**ccoO-II (Cytochrome c oxidase subunit, cbb3-type), Pseudomonas putida**

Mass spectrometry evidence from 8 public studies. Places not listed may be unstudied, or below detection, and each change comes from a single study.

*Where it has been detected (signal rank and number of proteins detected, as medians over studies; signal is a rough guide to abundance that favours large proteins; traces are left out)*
- cultured cells	#830 of 2100 (8 studies, middle half 640 to 940)

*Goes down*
- isoprenol vs no isoprenol — Pseudomonas putida KT2440 strain HGL0496 cultured in M9 glucose medium — 4x (n=3)
- isoprenol vs no isoprenol — Pseudomonas putida KT2440 strain HGL0500 cultured in M9 glucose medium — 9x (n=3)
- isoprenol vs no isoprenol — Pseudomonas putida KT2440 strain HGL0638 cultured in M9 glucose medium — 7.9x (n=3)
- isoprenol vs no isoprenol — Pseudomonas putida KT2440 strain HGL0640 cultured in M9 glucose medium — 2.5x (n=3)
- CRISPRi PP_0368+PP_0751+PP_4189 vs control strain — Pseudomonas putida KT2440 CRISPRi strains engineered for isoprenol production — 6.3x (n=3)
- CRISPRi PP_0751+PP_4191 vs control strain — Pseudomonas putida KT2440 CRISPRi strains engineered for isoprenol production — 8.7x (n=3)